Gulonic acid 1,4-lactone

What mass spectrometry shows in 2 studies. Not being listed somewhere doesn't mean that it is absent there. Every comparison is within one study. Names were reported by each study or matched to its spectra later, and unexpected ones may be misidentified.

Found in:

intestinal lumen (Homo sapiens)	1 study
stool (Homo sapiens)	1 study
liver (Mus musculus)	1 study